Title: Probable pyruvate decarboxylase Pdc101 (pdc101) in Schizosaccharomyces pombe [Q92345]

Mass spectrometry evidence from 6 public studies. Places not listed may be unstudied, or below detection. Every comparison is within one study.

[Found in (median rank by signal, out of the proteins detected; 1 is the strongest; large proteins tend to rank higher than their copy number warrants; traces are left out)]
• cultured cells [no. 6 of 1800 (4 studies, 5 to 8)]

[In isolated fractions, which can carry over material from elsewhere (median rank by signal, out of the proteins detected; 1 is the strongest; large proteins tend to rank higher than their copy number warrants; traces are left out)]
• cultured cells, culture medium [no. 2 of 2800 (1 study)]

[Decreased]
• thiamine (5 h, slp1 repression) vs 0 h, in fission yeast p41-nmt1:slp1 cells grown in EMM: 1.6× (n=4)
• thiamine (6 h, slp1 repression) vs 0 h, in fission yeast p41-nmt1:slp1 cells grown in EMM: 1.9× (n=4)

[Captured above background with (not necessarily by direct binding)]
• Epe1ΔN150-GFP pull-down vs untagged control, in anti-GFP pull-downs from Schizosaccharomyces pombe cells: 2× (n=3)